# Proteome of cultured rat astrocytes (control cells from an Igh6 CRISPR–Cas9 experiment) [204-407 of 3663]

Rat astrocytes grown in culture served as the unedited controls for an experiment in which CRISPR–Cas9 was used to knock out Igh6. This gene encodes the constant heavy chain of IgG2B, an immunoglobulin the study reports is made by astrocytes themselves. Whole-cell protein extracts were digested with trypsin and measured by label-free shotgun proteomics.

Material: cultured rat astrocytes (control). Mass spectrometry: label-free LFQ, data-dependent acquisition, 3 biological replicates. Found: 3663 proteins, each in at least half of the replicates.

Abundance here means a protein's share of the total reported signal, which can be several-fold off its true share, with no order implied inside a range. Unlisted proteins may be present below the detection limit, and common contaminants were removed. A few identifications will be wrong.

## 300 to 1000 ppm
Alanine--tRNA ligase, cytoplasmic (Aars1) [P50475]
Acetyl-CoA acetyltransferase, cytosolic (Acat2) [Q5XI22]
ATP-citrate synthase (Acly) [P16638]
Actin-related protein 2 (Actr2) [Q5M7U6]
Actin-related protein 3 (Actr3) [Q4V7C7]
Adenosylhomocysteinase (Ahcy) [P10760]
Aldo-keto reductase family 1 member A1 (Akr1a1) [P51635]
Aldh18a1 [D3ZIE9]
Aldehyde dehydrogenase, mitochondrial (Aldh2) [P11884]
Acidic leucine-rich nuclear phosphoprotein 32 family member B (Anp32b) [Q9EST6]
Annexin A3 (Anxa3) [P14669]
AP-2 complex subunit beta (Ap2b1) [P62944]
Coatomer subunit delta (Arcn1) [Q66H80]
ADP-ribosylation factor 1 (Arf1/Arf3) [P84079]
Actin-related protein 2/3 complex subunit 1B (Arpc1b) [O88656]
Sarcoplasmic/endoplasmic reticulum calcium ATPase 2 (Atp2a2) [P11507]
ATP synthase peripheral stalk subunit OSCP, mitochondrial (Atp5po) [Q06647]
Multifunctional protein CAD (Cad) [D4A8A0]
Adenylyl cyclase-associated protein 1 (Cap1) [Q08163]
F-actin-capping protein subunit beta (Capzb) [Q5XI32]
Caveolae associated protein 1 (Cavin1) [G3V8L9]
Carbonyl reductase [NADPH] 1 (Cbr1) [P47727]
Chromobox 3 (Cbx3) [Q5RJK5]
Cyclin-dependent kinase 1 (Cdk1) [P39951]
Cytoskeleton-associated protein 4 (Ckap4) [D3ZH41]
Chloride intracellular channel protein 1 (Clic1) [Q6MG61]
Chloride intracellular channel protein 4 (Clic4) [Q9Z0W7]
Collagen type XII alpha 1 chain (Col12a1) [A0A0G2KAJ7]
Collagen alpha-1(XIV) chain (Col14a1) [D3ZZT9]
Collagen alpha-1(V) chain (Col5a1) [Q9JI03]
Coatomer subunit beta' (Copb2) [O35142]
Coronin (Coro1c) [G3V624]
Carboxypeptidase B2 (Cpb2) [Q9EQV9]
Citrate synthase, mitochondrial (Cs) [Q8VHF5]
Casein kinase II subunit alpha (Csnk2a1) [P19139]
Catenin alpha-1 (Ctnna1) [Q5U302]
Cytochrome c, somatic (Cycs) [P62898]
Aspartate--tRNA ligase, cytoplasmic (Dars1) [P15178]
Dynactin subunit 1 (Dctn1) [P28023]
Dolichyl-diphosphooligosaccharide--protein glycosyltransferase 48 kDa subunit (Ddost) [Q641Y0]
Nucleolar RNA helicase 2 (Ddx21) [Q3B8Q1]
Ddx3y [A0A0G2K719]
RNA helicase (Dhx9) [D4A9D6]
Dihydrolipoyl dehydrogenase, mitochondrial (Dld) [Q6P6R2]
Eukaryotic translation initiation factor 2 subunit 3, X-linked (Eif2s3/Eif2s3y) [P81795]
Eukaryotic translation initiation factor 3 subunit B (Eif3b) [Q4G061]
Eukaryotic translation initiation factor 3 subunit C (Eif3c) [B5DFC8]
Eukaryotic translation initiation factor 4 gamma 1 (Eif4g1) [D3ZU13]
Erythrocyte membrane protein band 4.1-like 2 (Epb41l2) [D3ZM69]
Endoplasmic reticulum resident protein 29 (Erp29) [P52555]
Erp44 [Q5VLR5]
Ezrin (Ezr) [P31977]
Peptidyl-prolyl cis-trans isomerase (Fkbp3) [G3V6L9]
Fascin (Fscn1) [P85845]
Ras GTPase-activating protein-binding protein 1 (G3bp1) [D3ZYS7]
Glycine--tRNA ligase (Gars1) [Q5I0G4]
Golgi apparatus protein 1 (Glg1) [Q62638]
Glutamate dehydrogenase 1, mitochondrial (Glud1) [P10860]
Guanine nucleotide-binding protein G(I)/G(S)/G(T) subunit beta-2 (Gnb2) [P54313]
Aspartate aminotransferase, cytoplasmic (Got1) [P13221]
Histone H1.1 (H1-1) [D4A3K5]
Histone H1.5 (H1-5) [D3ZBN0]
Adenosine 5'-monophosphoramidase HINT1 (Hint1) [P62959]
Hydroxymethylglutaryl-CoA synthase, cytoplasmic (Hmgcs1) [P17425]
Heterogeneous nuclear ribonucleoprotein A0 (Hnrnpa0) [F1M3H8]
Heterogeneous nuclear ribonucleoprotein C (Hnrnpc) [G3V9R8]
Heterogeneous nuclear ribonucleoprotein D0 (Hnrnpd) [Q9JJ54]
Heterogeneous nuclear ribonucleoprotein F (Hnrnpf) [Q794E4]
Heterogeneous nuclear ribonucleoprotein L (Hnrnpl) [F1LQ48]
Heterogeneous nuclear ribonucleoprotein M (Hnrnpm) [Q62826]
Isoleucine--tRNA ligase, cytoplasmic (Iars1) [F1LS86]
Cation-independent mannose-6-phosphate receptor (Igf2r) [G3V824]
Inosine-5'-monophosphate dehydrogenase 2 (Impdh2) [E9PU28]
Importin 5 (Ipo5) [D4A781]
Far upstream element-binding protein 2 (Khsrp) [Q99PF5]
Importin subunit alpha (Kpna2) [Q6P6T9]
Cytosol aminopeptidase (Lap3) [Q68FS4]
Leucine--tRNA ligase, cytoplasmic (Lars1) [Q5PPJ6]
Galectin-3 (Lgals3) [P08699]
LIM domain and actin-binding protein 1 (Lima1) [F1LR10]
Lamin-B1 (Lmnb1) [P70615]
Mesencephalic astrocyte-derived neurotrophic factor (Manf) [P0C5H9]
Microtubule-associated protein 4 (Map4) [Q5M7W5]
DNA helicase (Mcm2) [D3ZP96]
DNA helicase (Mcm3) [D3ZFP4]
DNA replication licensing factor MCM4 (Mcm4) [G3V681]
DNA helicase (Mcm5) [B2GUX3]
DNA helicase (Mcm7) [Q1PS21]
C-1-tetrahydrofolate synthase, cytoplasmic (Mthfd1) [P27653]
Myb-binding protein 1A (Mybbp1a) [O35821]
Unconventional myosin-Ic (Myo1c) [Q63355]
Naca protein (Naca) [B2RYX0]
N-acetylneuraminate-9-phosphate synthase (Nans) [B1WC26]
Asparagine--tRNA ligase, cytoplasmic (Nars1) [F1LPV0]
E3 ubiquitin-protein ligase NEDD4 (Nedd4) [Q62940]
Nuclear factor 1 (Nfib) [O70185]
Non-POU domain-containing octamer-binding protein (Nono) [Q5FVM4]
Nucleophosmin (Npm1) [P13084]
Nuclear mitotic apparatus protein 1 (Numa1) [F7FF45]
Prolyl 4-hydroxylase subunit alpha-1 (P4ha1) [P54001]
Prolyl 4-hydroxylase subunit alpha 2 (P4ha2) [A0A0G2JYL4]
Palladin (Palld) [P0C5E3]
Proliferating cell nuclear antigen (Pcna) [P04961]
Programmed cell death 6-interacting protein (Pdcd6ip) [Q9QZA2]
PDZ and LIM domain protein 5 (Pdlim5) [Q62920]
6-phosphogluconate dehydrogenase, decarboxylating (Pgd) [P85968]
Prohibitin 1 (Phb1) [P67779]
Prohibitin-2 (Phb2) [Q5XIH7]
Procollagen-lysine,2-oxoglutarate 5-dioxygenase 2 (Plod2) [Q811A3]
inorganic diphosphatase (Ppa1) [F7EPH4]
Serine/threonine-protein phosphatase PP1-alpha catalytic subunit (Ppp1ca) [P62138]
Protein phosphatase 2 scaffold subunit A alpha (Ppp2r1a) [Q5XI34]
Thioredoxin-dependent peroxide reductase, mitochondrial (Prdx3) [Q9Z0V6]
Peroxiredoxin-5, mitochondrial (Prdx5) [Q9R063]
Peroxiredoxin-6 (Prdx6) [O35244]
cAMP-dependent protein kinase type I-alpha regulatory subunit (Prkar1a) [P09456]
Glucosidase 2 subunit beta (Prkcsh) [B1WC34]
Protein arginine N-methyltransferase 1 (Prmt1) [Q63009]
Pre-mRNA-processing factor 19 (Prpf19) [Q9JMJ4]
Pre-mRNA-processing-splicing factor 8 (Prpf8) [G3V6H2]
Prosaposin (Psap) [P10960]
Proteasome subunit alpha type-1 (Psma1) [P18420]
Proteasome subunit alpha type-5 (Psma5) [P34064]
Proteasome subunit alpha type (Psma7) [A0A0G2K0W9]
Proteasome subunit beta type-1 (Psmb1) [P18421]
26S proteasome regulatory subunit 7 (Psmc2) [Q63347]
26S proteasome regulatory subunit 8 (Psmc5) [P62198]
26S proteasome regulatory subunit 10B (Psmc6) [G3V6W6]
26S proteasome non-ATPase regulatory subunit 1 (Psmd1) [O88761]
26S proteasome non-ATPase regulatory subunit 11 (Psmd11) [F1LMZ8]
26S proteasome non-ATPase regulatory subunit 2 (Psmd2) [Q4FZT9]
Proteasome activator complex subunit 1 (Psme1) [Q63797]
Prostaglandin E synthase 3 (Ptges3) [P83868]
Glycogen phosphorylase, brain form (Pygb) [P53534]
Glutamine--tRNA ligase (Qars1) [Q66H61]
Ras-related protein Rab-2A (Rab2a) [P05712]
Ras-related protein Rab-7a (Rab7a) [P09527]
RAN binding protein 1 (Ranbp1) [D4A2G9]
Arginine--tRNA ligase, cytoplasmic (Rars1) [P40329]
Histone-binding protein RBBP7 (Rbbp7) [Q71UF4]
Protein RCC2 (Rcc2) [F1LVV4]
Reticulocalbin-3 (Rcn3) [I6L9G5]
Large ribosomal subunit protein uL1 (Rpl10a) [P62907]
Large ribosomal subunit protein uL5 (Rpl11) [P62914]
Large ribosomal subunit protein eL13 (Rpl13) [P41123]
Large ribosomal subunit protein eL14 (Rpl14) [Q63507]
Large ribosomal subunit protein uL22 (Rpl17) [P24049]
Large ribosomal subunit protein eL18 (Rpl18) [P12001]
Large ribosomal subunit protein eL21 (Rpl21) [P20280]
Large ribosomal subunit protein eL22 (Rpl22) [P47198]
Large ribosomal subunit protein uL14 (Rpl23) [P62832]
Large ribosomal subunit protein eL24 (Rpl24) [P83732]
Large ribosomal subunit protein eL27 (Rpl27) [P61354]
Large ribosomal subunit protein uL15 (Rpl27a) [P18445]
Large ribosomal subunit protein uL3 (Rpl3) [P21531]
Large ribosomal subunit protein eL30 (Rpl30) [P62890]
Large ribosomal subunit protein eL36 (Rpl36) [P39032]
Large ribosomal subunit protein eL38 (Rpl38) [P63174]
Large ribosomal subunit protein uL30 (Rpl7) [P05426]
Large ribosomal subunit protein P1 (Rplp1) [P19944]
Dolichyl-diphosphooligosaccharide--protein glycosyltransferase subunit 2 (Rpn2) [P25235]
Small ribosomal subunit protein eS10 (Rps10) [P63326]
Small ribosomal subunit protein uS11 (Rps14) [P13471]
Small ribosomal subunit protein eS17 (Rps17) [P04644]
Small ribosomal subunit protein uS13 (Rps18) [P62271]
Small ribosomal subunit protein uS5 (Rps2) [P27952]
Small ribosomal subunit protein eS6 (Rps6) [P62755]
RNA-splicing ligase RtcB homolog (Rtcb) [Q6AYT3]
Reticulon-3 (Rtn3) [Q6RJR6]
Reticulon-4 (Rtn4) [Q9JK11]
Protein S100-A10 (S100a10) [P05943]
Protein S100-A11 (S100a11) [Q6B345]
Serine--tRNA ligase, cytoplasmic (Sars1) [Q6P799]
Succinate dehydrogenase [ubiquinone] flavoprotein subunit, mitochondrial (Sdha) [Q920L2]
Protein transport protein Sec31A (Sec31a) [Q9Z2Q1]
Septin-7 (Septin7) [Q9WVC0]
SERPINE1 mRNA-binding protein 1 (Serbp1) [Q6AXS5]
Splicing factor 3B subunit 1 (Sf3b1) [G3V7T6]
Splicing factor 3B subunit 3 (Sf3b3) [E9PT66]
Splicing factor proline/glutamine rich (Polypyrimidine tract binding protein associated) (Sfpq) [Q4KM71]
Serine hydroxymethyltransferase (Shmt2) [Q5U3Z7]
Solute carrier family 25 member 3 (Slc25a3) [P16036]
ADP/ATP translocase 2 (Slc25a5) [Q09073]
U5 small nuclear ribonucleoprotein 200 kDa helicase (Snrnp200) [F1LNJ2]
Small nuclear ribonucleoprotein Sm D3 (Snrpd3) [M0R907]
SPARC (Sparc) [P16975]
FACT complex subunit SSRP1 (Ssrp1) [Q04931]
Hsc70-interacting protein (St13) [P50503]
Stathmin (Stmn1) [P13668]
Threonine--tRNA ligase 1, cytoplasmic (Tars1) [Q5XHY5]
Transketolase (Tkt) [P50137]
DNA topoisomerase 2-alpha (Top2a) [P41516]
Tripeptidyl-peptidase 2 (Tpp2) [Q64560]
Transcription intermediary factor 1-beta (Trim28) [O08629]
Tubulin alpha-1A chain (Tuba1a) [P68370]
Thioredoxin domain-containing protein 5 (Txndc5) [D3ZZC1]
Thioredoxin-like protein 1 (Txnl1) [Q920J4]
UDP-glucose:glycoprotein glucosyltransferase 1 (Uggt1) [Q9JLA3]
Valine--tRNA ligase (Vars1) [Q04462]
Non-selective voltage-gated ion channel VDAC2 (Vdac2) [P81155]
Exportin-1 (Xpo1) [Q80U96]
Y-box-binding protein 1 (Ybx1) [P62961]
14-3-3 protein theta (Ywhaq) [P68255]
Zyxin (Zyx) [D4A7U1]